**ytwF (Putative sulfurtransferase YtwF), Bacillus subtilis [O32072]**

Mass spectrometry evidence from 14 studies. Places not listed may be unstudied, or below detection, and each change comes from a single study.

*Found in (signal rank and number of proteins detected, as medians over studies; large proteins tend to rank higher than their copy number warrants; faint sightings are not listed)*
• spores and germinating cells [no. 300 of 1500 (1 study)]
• cultured cells [no. 590 of 1600 (9 studies, middle half 390 to 740)]
• spores [no. 660 of 1500 (2 studies)]
• pellicle biofilm [no. 920 of 2500 (1 study)]

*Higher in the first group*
• 3% ethanol (60 min) vs untreated [Bacillus subtilis PY79 wild-type cells]: 3-fold (n=3)
• 3% ethanol (60 min) vs untreated, in stressosome deletion strain [Bacillus subtilis PY79 cells with clean deletion of rsbRA-rsbS and all other stressosome components]: 4.6-fold (n=3)
• 3% ethanol (60 min) vs untreated, in rsbRA/rsbS stop-codon strain [Bacillus subtilis PY79 cells with stop codons in rsbRA and rsbS and deletion of other stressosome components]: 4.2-fold (n=3)
• 30 min at 54 °C vs before heat shock, ymcA deletion [Bacillus subtilis cultures grown in LB medium at 37 °C]: 2.1-fold (n=3)
• 60 min at 54 °C vs before heat shock, ymcA deletion [Bacillus subtilis cultures grown in LB medium at 37 °C]: 2.2-fold (n=3)
• ymcA deletion vs wild type, 60 min after shift to 54 °C [Bacillus subtilis cultures grown in LB medium at 37 °C]: 2.4-fold (n=3)

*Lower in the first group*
• subtilin-induced IsaA production (2 h) vs non-induced [cytosolic fraction of Bacillus subtilis 168 carrying pRAG3::isaA grown in LB medium]: quantified only in non-induced (n=3)